## Mus musculus Cytl1 Cytokine-like 1

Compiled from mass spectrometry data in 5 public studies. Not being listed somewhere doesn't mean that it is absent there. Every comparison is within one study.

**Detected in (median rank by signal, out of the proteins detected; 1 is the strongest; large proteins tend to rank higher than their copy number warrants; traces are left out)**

cerebrospinal fluid  no. 1200 of 2200 (3 studies, 870 to 1300)

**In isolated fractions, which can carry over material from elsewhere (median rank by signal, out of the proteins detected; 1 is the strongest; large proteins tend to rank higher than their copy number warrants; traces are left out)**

blood serum, VLDL  no. 220 of 960 (1 study)

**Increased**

adenine-induced chronic kidney disease vs control diet, both vehicle-treated [blood serum of adult male C57BL/6JCrl mice]: 1.5× (n=5)